Title: Homo sapiens NPHS2 (Podocin)

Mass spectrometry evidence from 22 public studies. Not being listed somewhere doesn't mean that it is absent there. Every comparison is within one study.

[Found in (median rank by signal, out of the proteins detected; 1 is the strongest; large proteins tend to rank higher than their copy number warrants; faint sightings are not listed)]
* glomerulus  no. 180 of 1800 (5 studies, 110 to 270)
* glomeruli  no. 230 of 1600 (3 studies, 220 to 240)
* kidney organoids  no. 1200 of 3800 (2 studies, 320 to 2000)
* kidney  no. 1600 of 5400 (2 studies, 1500 to 1600)
* urine  no. 1000 of 1600 (2 studies, 590 to 1400)
* kidney tubulointerstitium  no. 3600 of 6800 (1 study)
* kidney cortex  no. 4200 of 6200 (1 study)

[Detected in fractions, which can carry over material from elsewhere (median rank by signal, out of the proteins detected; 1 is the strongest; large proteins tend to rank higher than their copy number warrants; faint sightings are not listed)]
* glomerulus, cellular fraction  no. 120 of 2300 (1 study)
* kidney tubulointerstitium, cellular fraction  no. 240 of 2000 (1 study)
* urine, extracellular vesicles  no. 300 of 1500 (5 studies, 140 to 780)

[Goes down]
* hypoxia (1% O2, 48 h) vs normoxia at day 20, in iPSC-derived kidney organoids at day 20 of differentiation: 5.1-fold (n=4)
* hypoxia (1% O2, 48 h) then 5-day normoxic recovery vs normoxia at day 25, in iPSC-derived kidney organoids at day 25 of differentiation: 1.5-fold (n=4)
* day 34 vs day 22 of differentiation, in kidney organoids differentiated from human induced pluripotent stem cells: 26-fold (n=3)
* recipients 4 weeks after transplantation vs donors before transplantation, in urine of people in living kidney transplantation: 3.9-fold (n=23)